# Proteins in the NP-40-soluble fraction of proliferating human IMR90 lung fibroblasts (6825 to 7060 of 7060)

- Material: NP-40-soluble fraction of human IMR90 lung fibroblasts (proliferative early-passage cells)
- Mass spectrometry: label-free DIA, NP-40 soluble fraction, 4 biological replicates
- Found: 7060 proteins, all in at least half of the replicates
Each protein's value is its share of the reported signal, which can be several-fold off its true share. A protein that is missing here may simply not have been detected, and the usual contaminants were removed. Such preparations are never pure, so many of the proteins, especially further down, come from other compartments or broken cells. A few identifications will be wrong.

- C8orf82 UPF0598 protein C8orf82: 2.3 ppm
- GRB10 Growth factor receptor-bound protein 10: 2.3 ppm, annotated in: cytoplasm
- PARP10 Protein mono-ADP-ribosyltransferase PARP10: 2.3 ppm, annotated in: nucleus and nucleolus
- LPCAT4 Lysophospholipid acyltransferase LPCAT4: 2.3 ppm, annotated in: endoplasmic reticulum
- NAA38 N-alpha-acetyltransferase 38, NatC auxiliary subunit: 2.3 ppm, found in 2 of 4, annotated in: cytoplasm and nucleus
- ERICH5 Glutamate-rich protein 5: 2.3 ppm, found in 2 of 4
- OAS3 2'-5'-oligoadenylate synthase 3: 2.3 ppm, annotated in: cytoplasm and nucleus
- RNF170 E3 ubiquitin-protein ligase RNF170: 2.3 ppm, annotated in: endoplasmic reticulum
- CTF1 Cardiotrophin-1: 2.3 ppm, found in 3 of 4, annotated in: secreted
- DCAF10 DDB1- and CUL4-associated factor 10: 2.3 ppm
- WWOX WW domain-containing oxidoreductase: 2.3 ppm, found in 3 of 4, annotated in: cytoplasm and nucleus
- SARM1 NAD(+) hydrolase SARM1: 2.3 ppm, annotated in: cytoplasm and cell projection
- SACS Sacsin: 2.3 ppm, annotated in: cytoplasm
- ARVCF Splicing regulator ARVCF: 2.3 ppm, annotated in: cell junction and adherens junction
- ACOT1 Acyl-coenzyme A thioesterase 1: 2.3 ppm, annotated in: cytoplasm and cytosol
- UTP3 Something about silencing protein 10: 2.2 ppm, annotated in: nucleus and nucleolus
- MED6 Mediator of RNA polymerase II transcription subunit 6: 2.2 ppm, annotated in: nucleus
- CHD8 Chromodomain-helicase-DNA-binding protein 8: 2.2 ppm, annotated in: nucleus
- AMACR Alpha-methylacyl-CoA racemase: 2.2 ppm, found in 3 of 4, annotated in: peroxisome and mitochondrion
- MAPK11 Mitogen-activated protein kinase 11: 2.2 ppm, annotated in: cytoplasm and nucleus
- CWF19L2 CWF19-like protein 2: 2.2 ppm
- ETV6 Transcription factor ETV6: 2.2 ppm, annotated in: nucleus
- AGO3 Protein argonaute-3: 2.2 ppm, found in 2 of 4, annotated in: cytoplasm and p-body
- GSDMA Gasdermin-A: 2.1 ppm, found in 2 of 4, annotated in: cytoplasm and perinuclear region
- BTBD8 BTB/POZ domain-containing protein 8: 2.1 ppm, found in 2 of 4, annotated in: cell projection and axon
- HEATR1 HEAT repeat-containing protein 1: 2.1 ppm, found in 3 of 4, annotated in: nucleus and nucleolus
- NSD3 Histone-lysine N-methyltransferase NSD3: 2.1 ppm, annotated in: nucleus and chromosome
- ARHGAP31 Rho GTPase-activating protein 31: 2.1 ppm, annotated in: cell projection and lamellipodium
- GBA2 Non-lysosomal glucosylceramidase: 2.1 ppm, found in 2 of 4, annotated in: endoplasmic reticulum and Golgi
- SLC38A4 Sodium-coupled neutral amino acid transporter 4: 2.1 ppm, annotated in: cell membrane and cell projection
- MYO9A Unconventional myosin-IXa: 2.1 ppm, found in 2 of 4, annotated in: membrane and cytoplasm
- TNRC6B Trinucleotide repeat-containing gene 6B protein: 2.1 ppm, annotated in: cytoplasm and p-body
- TEP1 Telomerase protein component 1: 2.1 ppm, annotated in: nucleus and chromosome
- SEPTIN5 Septin-5: 2.1 ppm, found in 3 of 4, annotated in: cytoplasm and cytoskeleton
- TEFM Transcription elongation factor, mitochondrial: 2.1 ppm, annotated in: mitochondrion
- DIPK1A Divergent protein kinase domain 1A: 2 ppm, annotated in: endoplasmic reticulum
- CCNE1 G1/S-specific cyclin-E1: 2 ppm, found in 2 of 4, annotated in: nucleus
- USP34 Ubiquitin carboxyl-terminal hydrolase 34: 2 ppm
- LCMT2 tRNA wybutosine-synthesizing protein 4: 2 ppm
- STK32C Serine/threonine-protein kinase 32C: 2 ppm
- DISP2 Protein dispatched homolog 2: 2 ppm, annotated in: membrane
- ZC3H4 Zinc finger CCCH domain-containing protein 4: 2 ppm, annotated in: chromosome
- TRMT13 tRNA:m(4)X modification enzyme TRM13 homolog: 2 ppm
- PLEKHM1 Pleckstrin homology domain-containing family M member 1: 2 ppm, annotated in: autolysosome membrane and endosome membrane
- RNF41 E3 ubiquitin-protein ligase NRDP1: 1.9 ppm
- POLR3H DNA-directed RNA polymerase III subunit RPC8: 1.9 ppm, annotated in: nucleus
- SRD5A3 Polyprenal reductase: 1.9 ppm, found in 2 of 4, annotated in: endoplasmic reticulum
- CCNB2 G2/mitotic-specific cyclin-B2: 1.9 ppm
- ANKRD54 Ankyrin repeat domain-containing protein 54: 1.9 ppm, annotated in: nucleus and cytoplasm
- MLX Max-like protein X: 1.9 ppm, found in 3 of 4, annotated in: cytoplasm and nucleus
- ALDH3B1 Aldehyde dehydrogenase family 3 member B1: 1.9 ppm, found in 2 of 4, annotated in: cell membrane
- DHX57 Putative ATP-dependent RNA helicase DHX57: 1.9 ppm
- GMNN Geminin: 1.9 ppm, found in 2 of 4, annotated in: cytoplasm and nucleus
- CIZ1 Cip1-interacting zinc finger protein: 1.9 ppm, annotated in: nucleus
- SP2 Transcription factor Sp2: 1.8 ppm, annotated in: nucleus
- DYNC2LI1 Cytoplasmic dynein 2 light intermediate chain 1: 1.8 ppm, annotated in: Golgi and cytoplasm
- TUBGCP6 Gamma-tubulin complex component 6: 1.8 ppm, annotated in: cytoplasm and cytoskeleton
- MTCL2 Microtubule cross-linking factor 2: 1.8 ppm, annotated in: cytoplasm and cytoskeleton
- ZNFX1 NFX1-type zinc finger-containing protein 1: 1.8 ppm, annotated in: mitochondrion and cytoplasm
- ABT1 Activator of basal transcription 1: 1.8 ppm, found in 3 of 4, annotated in: nucleus and nucleolus
- NDST2 Bifunctional heparan sulfate N-deacetylase/N-sulfotransferase 2: 1.8 ppm, annotated in: Golgi
- DGKH Diacylglycerol kinase eta: 1.8 ppm, found in 3 of 4, annotated in: cytoplasm and cell membrane
- SERAC1 Protein SERAC1: 1.8 ppm, annotated in: mitochondrion and endoplasmic reticulum
- MKI67 Proliferation marker protein Ki-67: 1.8 ppm, found in 2 of 4, annotated in: chromosome and nucleus
- TENT4B Terminal nucleotidyltransferase 4B: 1.8 ppm, found in 3 of 4, annotated in: nucleus and nucleolus
- CCNL2 Cyclin-L2: 1.8 ppm, annotated in: nucleus and nucleoplasm
- CEND1 Cell cycle exit and neuronal differentiation protein 1: 1.8 ppm, annotated in: membrane
- GPATCH2 G patch domain-containing protein 2: 1.7 ppm, annotated in: nucleus and nucleolus
- PRSS23 Serine protease 23: 1.7 ppm, found in 3 of 4, annotated in: secreted
- RLIM E3 ubiquitin-protein ligase RLIM: 1.7 ppm, annotated in: nucleus
- HOXB6 Homeobox protein Hox-B6: 1.7 ppm, annotated in: nucleus
- KLHL21 Kelch-like protein 21: 1.7 ppm, annotated in: cytoplasm and cytoskeleton
- TRIM46 Tripartite motif-containing protein 46: 1.7 ppm, found in 2 of 4, annotated in: cell projection and axon
- BLTP1 Bridge-like lipid transfer protein family member 1: 1.7 ppm, found in 3 of 4, annotated in: cell membrane and endoplasmic reticulum
- YEATS2 YEATS domain-containing protein 2: 1.7 ppm, annotated in: nucleus
- RC3H1 Roquin-1: 1.7 ppm, annotated in: cytoplasm and p-body
- AHCTF1 Protein ELYS: 1.7 ppm, found in 3 of 4, annotated in: cytoplasm and nucleus
- GPR155 Lysosomal cholesterol signaling protein: 1.6 ppm, found in 2 of 4, annotated in: lysosome
- SMG1 Serine/threonine-protein kinase SMG1: 1.6 ppm, annotated in: nucleus and cytoplasm
- NUSAP1 Nucleolar and spindle-associated protein 1: 1.6 ppm, found in 3 of 4, annotated in: cytoplasm and nucleus
- SIKE1 Suppressor of IKBKE 1: 1.6 ppm, annotated in: cytoplasm
- NSMAF Protein FAN: 1.6 ppm
- HAGHL Hydroxyacylglutathione hydrolase-like protein: 1.6 ppm
- RGL2 Ral guanine nucleotide dissociation stimulator-like 2: 1.6 ppm, found in 3 of 4
- BBS1 BBSome complex member BBS1: 1.6 ppm, found in 2 of 4, annotated in: cell projection and cilium membrane
- LEMD3 Inner nuclear membrane protein Man1: 1.6 ppm, found in 2 of 4, annotated in: nucleus
- ARRB1 Beta-arrestin-1: 1.6 ppm, annotated in: cytoplasm and nucleus
- ADGRA3 Adhesion G protein-coupled receptor A3: 1.5 ppm, annotated in: membrane
- SIX5 Homeobox protein SIX5: 1.5 ppm, annotated in: cytoplasm and nucleus
- ADAMTSL1 ADAMTS-like protein 1: 1.5 ppm, found in 2 of 4, annotated in: secreted and extracellular space
- TYRO3 Tyrosine-protein kinase receptor TYRO3: 1.5 ppm, annotated in: cell membrane
- GANC Neutral alpha-glucosidase C: 1.5 ppm, found in 3 of 4
- DUSP10 Dual specificity protein phosphatase 10: 1.5 ppm, found in 2 of 4, annotated in: cytoplasm and nucleus
- ARHGAP32 Rho GTPase-activating protein 32: 1.5 ppm, found in 2 of 4, annotated in: postsynaptic density and cell projection
- SRPX Sushi repeat-containing protein SRPX: 1.5 ppm, found in 3 of 4, annotated in: cell surface
- ADCK5 Uncharacterized aarF domain-containing protein kinase 5: 1.4 ppm, annotated in: membrane
- ARRDC3 Arrestin domain-containing protein 3: 1.4 ppm, found in 2 of 4, annotated in: cytoplasm and cell membrane
- SNCA Alpha-synuclein: 1.4 ppm, annotated in: cytoplasm and membrane
- COQ8B Atypical kinase COQ8B, mitochondrial: 1.4 ppm, annotated in: mitochondrion and cytoplasm
- GFAP Glial fibrillary acidic protein: 1.4 ppm, found in 2 of 4
- NUDT7 Peroxisomal coenzyme A diphosphatase NUDT7: 1.4 ppm, found in 3 of 4, annotated in: peroxisome
- NAA80 N-alpha-acetyltransferase 80: 1.4 ppm, annotated in: cytoplasm and cytosol
- PRR16 Protein Largen: 1.4 ppm, found in 2 of 4
- CHTF18 Chromosome transmission fidelity protein 18 homolog: 1.4 ppm, annotated in: nucleus
- MED27 Mediator of RNA polymerase II transcription subunit 27: 1.4 ppm, annotated in: nucleus
- TBC1D7 TBC1 domain family member 7: 1.3 ppm, annotated in: lysosome and cytoplasmic vesicle
- NIPBL Nipped-B-like protein: 1.3 ppm, found in 3 of 4, annotated in: nucleus and chromosome
- RNF169 E3 ubiquitin-protein ligase RNF169: 1.3 ppm, annotated in: chromosome and nucleus
- PEG10 Retrotransposon-derived protein PEG10: 1.3 ppm, found in 3 of 4, annotated in: extracellular vesicle membrane and cytoplasm
- PIK3CB Phosphatidylinositol 4,5-bisphosphate 3-kinase catalytic subunit beta isoform: 1.3 ppm, annotated in: cytoplasm and nucleus
- PINX1 PIN2/TERF1-interacting telomerase inhibitor 1: 1.3 ppm, annotated in: nucleus and nucleolus
- CWC22 Pre-mRNA-splicing factor CWC22 homolog: 1.3 ppm, annotated in: nucleus
- SLC39A3 Zinc transporter ZIP3: 1.3 ppm, annotated in: cell membrane and apical cell membrane
- HEATR6 HEAT repeat-containing protein 6: 1.3 ppm
- TRIM47 E3 ubiquitin-protein ligase TRIM47: 1.3 ppm, found in 2 of 4, annotated in: cytoplasm and nucleus
- LGALS7 Galectin-7: 1.3 ppm, found in 2 of 4, annotated in: cytoplasm and nucleus
- STN1 CST complex subunit STN1: 1.2 ppm, annotated in: nucleus and chromosome
- ZFHX4 Zinc finger homeobox protein 4: 1.2 ppm, annotated in: nucleus
- SERPINA12 Serpin A12: 1.2 ppm, found in 2 of 4, annotated in: secreted
- PRMT3 Protein arginine N-methyltransferase 3: 1.2 ppm, annotated in: cytoplasm and cytosol
- HERPUD2 Homocysteine-responsive endoplasmic reticulum-resident ubiquitin-like domain member 2 protein: 1.2 ppm, found in 2 of 4, annotated in: membrane
- ZFAND5 AN1-type zinc finger protein 5: 1.2 ppm, annotated in: cytoplasm
- ELF2 ETS-related transcription factor Elf-2: 1.2 ppm, annotated in: nucleus
- SETX Probable helicase senataxin: 1.2 ppm, annotated in: nucleus and nucleoplasm
- NOL3 Nucleolar protein 3: 1.2 ppm, annotated in: nucleus and nucleolus
- FAM120C Constitutive coactivator of PPAR-gamma-like protein 2: 1.2 ppm, found in 3 of 4
- AFG2B ATPase family gene 2 protein homolog B: 1.2 ppm, annotated in: cytoplasm and cytoskeleton
- SUSD5 Sushi domain-containing protein 5: 1.2 ppm, found in 2 of 4, annotated in: membrane
- TCEAL1 Transcription elongation factor A protein-like 1: 1.2 ppm, found in 2 of 4, annotated in: nucleus
- NLRX1 NLR family member X1: 1.2 ppm, annotated in: mitochondrion
- ABL1 Tyrosine-protein kinase ABL1: 1.2 ppm, annotated in: cytoplasm and cytoskeleton
- ABL2 Tyrosine-protein kinase ABL2: 1.1 ppm, annotated in: cytoplasm and cytoskeleton
- CENPI Centromere protein I: 1.1 ppm, annotated in: nucleus and chromosome
- ZNF618 Zinc finger protein 618: 1.1 ppm, annotated in: nucleus and chromosome
- NAT10 RNA cytidine acetyltransferase: 1.1 ppm, annotated in: nucleus and nucleolus
- PPP1R11 E3 ubiquitin-protein ligase PPP1R11: 1.1 ppm
- KDM4B Lysine-specific demethylase 4B: 1.1 ppm, annotated in: nucleus
- CREBBP CREB-binding protein: 1.1 ppm, annotated in: cytoplasm and nucleus
- XPC DNA repair protein complementing XP-C cells: 1.1 ppm, found in 3 of 4, annotated in: nucleus and chromosome
- PPP1R3F Protein phosphatase 1 regulatory subunit 3F: 1.1 ppm, found in 2 of 4, annotated in: membrane
- CERK Ceramide kinase: 1.1 ppm, annotated in: cytoplasm and cell membrane
- AFG1L AFG1-like ATPase: 1 ppm, annotated in: mitochondrion
- DENND10 DENN domain-containing protein 10: 1 ppm, annotated in: late endosome
- PLEKHO1 Pleckstrin homology domain-containing family O member 1: 1 ppm, annotated in: cell membrane and nucleus
- ARSL Arylsulfatase L: 1 ppm, found in 2 of 4, annotated in: Golgi
- CACHD1 VWFA and cache domain-containing protein 1: 1 ppm, found in 2 of 4, annotated in: membrane
- KLHDC10 Kelch domain-containing protein 10: 1 ppm, annotated in: nucleus and cytoplasm
- RALGAPA2 Ral GTPase-activating protein subunit alpha-2: 1 ppm, annotated in: cytoplasm
- CTAG2 Cancer/testis antigen 2: 1 ppm
- SNX13 Sorting nexin-13: 0.98 ppm, found in 2 of 4, annotated in: early endosome membrane
- ACTN2 Alpha-actinin-2: 0.98 ppm, found in 3 of 4, annotated in: cytoplasm and myofibril
- PSEN2 Presenilin-2: 0.98 ppm, annotated in: endoplasmic reticulum and Golgi
- AP5B1 AP-5 complex subunit beta-1: 0.95 ppm, found in 3 of 4
- MEX3A RNA-binding protein MEX3A: 0.95 ppm, annotated in: cytoplasm and nucleus
- TGFBR3 Transforming growth factor beta receptor type 3: 0.94 ppm, annotated in: cell membrane and secreted
- BLTP3A Bridge-like lipid transfer protein family member 3A: 0.93 ppm, found in 2 of 4, annotated in: late endosome
- ATP10A Phospholipid-transporting ATPase VA: 0.92 ppm, found in 3 of 4, annotated in: cell membrane and endoplasmic reticulum
- LARP1B La ribonucleoprotein 1B: 0.89 ppm
- TMEM201 Transmembrane protein 201: 0.88 ppm, annotated in: nucleus and cytoplasm
- AHR Aryl hydrocarbon receptor: 0.86 ppm, found in 3 of 4, annotated in: cytoplasm and nucleus
- PPP1R35 Protein phosphatase 1 regulatory subunit 35: 0.86 ppm, found in 3 of 4, annotated in: cytoplasm and cytoskeleton
- SLC16A4 Monocarboxylate transporter 5: 0.85 ppm, annotated in: cell membrane
- R3HDM2 R3H domain-containing protein 2: 0.84 ppm, annotated in: nucleus
- RASGRF2 Ras-specific guanine nucleotide-releasing factor 2: 0.84 ppm, found in 2 of 4, annotated in: cytoplasm and cell membrane
- CENPL Centromere protein L: 0.83 ppm, annotated in: nucleus and chromosome
- POLR3G DNA-directed RNA polymerase III subunit RPC7: 0.82 ppm, found in 2 of 4, annotated in: nucleus and cytoplasm
- KCNN2 Potassium calcium-activated channel subfamily N member 2: 0.82 ppm, found in 3 of 4
- KANSL3 KAT8 regulatory NSL complex subunit 3: 0.82 ppm, found in 3 of 4, annotated in: nucleus and mitochondrion
- CDK5RAP2 CDK5 regulatory subunit-associated protein 2: 0.82 ppm, found in 3 of 4, annotated in: cytoplasm and cytoskeleton
- IL1RAP Interleukin-1 receptor accessory protein: 0.81 ppm, found in 2 of 4, annotated in: cell membrane and secreted
- MTIF2 Translation initiation factor IF-2, mitochondrial: 0.78 ppm, found in 2 of 4, annotated in: mitochondrion
- PGGHG Protein-glucosylgalactosylhydroxylysine glucosidase: 0.75 ppm
- DTNA Dystrobrevin alpha: 0.74 ppm, annotated in: cytoplasm and synapse
- HERC3 Probable E3 ubiquitin-protein ligase HERC3: 0.74 ppm, annotated in: cytoplasm and cytoplasmic vesicle
- FLVCR2 Choline/ethanolamine transporter FLVCR2: 0.72 ppm, found in 2 of 4, annotated in: cell membrane and mitochondrion
- ZNF703 Zinc finger protein 703: 0.7 ppm, found in 2 of 4, annotated in: nucleus and cytoplasm
- BAZ1A Bromodomain adjacent to zinc finger domain protein 1A: 0.7 ppm, annotated in: nucleus
- EIF3C Eukaryotic translation initiation factor 3 subunit C: 0.69 ppm, found in 3 of 4, annotated in: cytoplasm
- PAPOLG Poly(A) polymerase gamma: 0.66 ppm, found in 2 of 4, annotated in: nucleus
- CCDC12 Coiled-coil domain-containing protein 12: 0.65 ppm, found in 3 of 4
- ILRUN Protein ILRUN: 0.63 ppm, found in 2 of 4, annotated in: cytoplasm and nucleus
- NPDC1 Neural proliferation differentiation and control protein 1: 0.63 ppm, found in 2 of 4, annotated in: membrane
- CCND3 G1/S-specific cyclin-D3: 0.63 ppm, annotated in: nucleus and cytoplasm
- ATF6 Cyclic AMP-dependent transcription factor ATF-6 alpha: 0.62 ppm, found in 3 of 4, annotated in: endoplasmic reticulum and Golgi
- GTPBP3 5-taurinomethyluridine-[tRNA] synthase subunit GTPB3, mitochondrial: 0.62 ppm, found in 2 of 4, annotated in: mitochondrion and cytoplasm
- SHROOM1 Protein Shroom1: 0.61 ppm, annotated in: cytoplasm and cytoskeleton
- SMPD2 Sphingomyelin phosphodiesterase 2: 0.6 ppm, found in 3 of 4, annotated in: cell membrane
- MPPE1 Metallophosphoesterase 1: 0.56 ppm, found in 2 of 4, annotated in: endoplasmic reticulum
- TMTC1 Protein O-mannosyl-transferase TMTC1: 0.55 ppm, found in 3 of 4, annotated in: membrane and endoplasmic reticulum
- CNTN3 Contactin-3: 0.54 ppm, found in 2 of 4, annotated in: cell membrane
- MIEF2 Mitochondrial dynamics protein MID49: 0.54 ppm, found in 2 of 4, annotated in: mitochondrion
- LYAR Cell growth-regulating nucleolar protein: 0.53 ppm, found in 2 of 4, annotated in: nucleus and nucleolus
- IRF6 Interferon regulatory factor 6: 0.53 ppm, annotated in: nucleus and cytoplasm
- SZT2 KICSTOR complex protein SZT2: 0.52 ppm, annotated in: lysosome and peroxisome
- ZBTB17 Zinc finger and BTB domain-containing protein 17: 0.51 ppm, found in 3 of 4, annotated in: nucleus
- MPHOSPH10 U3 small nucleolar ribonucleoprotein protein MPP10: 0.5 ppm, found in 2 of 4, annotated in: nucleus and nucleolus
- BLTP2 Bridge-like lipid transfer protein family member 2: 0.5 ppm, annotated in: cell membrane and endoplasmic reticulum
- DOP1A Protein DOP1A: 0.48 ppm, annotated in: Golgi
- ASXL1 Polycomb group protein ASXL1: 0.48 ppm, found in 3 of 4, annotated in: nucleus
- ZBTB21 Zinc finger and BTB domain-containing protein 21: 0.48 ppm, annotated in: nucleus
- CLIP4 CAP-Gly domain-containing linker protein 4: 0.47 ppm, found in 3 of 4
- MAST4 Microtubule-associated serine/threonine-protein kinase 4: 0.45 ppm, found in 2 of 4, annotated in: cytoplasm
- RNF139 E3 ubiquitin-protein ligase RNF139: 0.44 ppm, found in 2 of 4, annotated in: endoplasmic reticulum
- NOP14 Nucleolar protein 14: 0.43 ppm, found in 2 of 4, annotated in: nucleus and nucleolus
- DTX3 Probable E3 ubiquitin-protein ligase DTX3: 0.41 ppm, found in 2 of 4, annotated in: cytoplasm
- HOXB4 Homeobox protein Hox-B4: 0.4 ppm, found in 2 of 4, annotated in: nucleus
- SLC9B2 Sodium/hydrogen exchanger 9B2: 0.4 ppm, annotated in: cell membrane and mitochondrion
- BBS9 Protein PTHB1: 0.38 ppm, found in 2 of 4, annotated in: cytoplasm and cytoskeleton
- MTERF4 Transcription termination factor 4, mitochondrial: 0.38 ppm, found in 3 of 4, annotated in: mitochondrion
- FBXW9 F-box/WD repeat-containing protein 9: 0.37 ppm, found in 3 of 4
- ENSA Alpha-endosulfine: 0.36 ppm, found in 2 of 4, annotated in: cytoplasm
- SH3RF3 E3 ubiquitin-protein ligase SH3RF3: 0.36 ppm, found in 2 of 4
- KATNBL1 KATNB1-like protein 1: 0.36 ppm, annotated in: nucleus and cytoplasm
- TRO Trophinin: 0.33 ppm, found in 2 of 4
- FRS2 Fibroblast growth factor receptor substrate 2: 0.3 ppm, found in 3 of 4, annotated in: endomembrane system
- MED19 Mediator of RNA polymerase II transcription subunit 19: 0.29 ppm, found in 2 of 4, annotated in: nucleus
- PRKD3 Serine/threonine-protein kinase D3: 0.28 ppm, annotated in: cytoplasm and membrane
- MAML1 Mastermind-like protein 1: 0.28 ppm, found in 2 of 4, annotated in: nucleus
- DGKQ Diacylglycerol kinase theta: 0.27 ppm, annotated in: cytoplasm and cytosol
- SLC25A36 Solute carrier family 25 member 36: 0.26 ppm, found in 3 of 4, annotated in: mitochondrion
- EPDR1 Mammalian ependymin-related protein 1: 0.26 ppm, found in 2 of 4, annotated in: lysosome and secreted
- ZDHHC12 Palmitoyltransferase ZDHHC12: 0.25 ppm, found in 3 of 4, annotated in: Golgi and endoplasmic reticulum
- PBX3 Pre-B-cell leukemia transcription factor 3: 0.24 ppm, found in 3 of 4, annotated in: nucleus
- ICE2 Little elongation complex subunit 2: 0.24 ppm, found in 3 of 4, annotated in: nucleus
- KIF20A Kinesin-like protein KIF20A: 0.23 ppm, found in 2 of 4, annotated in: Golgi and cytoplasm
- ERICH1 Glutamate-rich protein 1: 0.22 ppm, found in 2 of 4
- KIF14 Kinesin-like protein KIF14: 0.22 ppm, found in 2 of 4, annotated in: nucleus and cytoplasm
- PJA1 E3 ubiquitin-protein ligase Praja-1: 0.21 ppm, found in 2 of 4
- MARS2 Methionine--tRNA ligase, mitochondrial: 0.15 ppm, annotated in: mitochondrion
- DHX40 Probable ATP-dependent RNA helicase DHX40: 0.13 ppm, found in 3 of 4
- CARD6 Caspase recruitment domain-containing protein 6: 0.11 ppm, found in 2 of 4
- ELOVL2 Very long chain fatty acid elongase 2: 0.1 ppm, found in 2 of 4, annotated in: endoplasmic reticulum
- RNFT2 E3 ubiquitin-protein ligase RNFT2: 0.095 ppm, found in 2 of 4, annotated in: membrane
- PRMT6 Protein arginine N-methyltransferase 6: 0.056 ppm, found in 3 of 4, annotated in: nucleus
- RFXANK DNA-binding protein RFXANK: 0.045 ppm, found in 2 of 4, annotated in: cytoplasm and nucleus
- ZC3H12C Probable ribonuclease ZC3H12C: 0.016 ppm, found in 2 of 4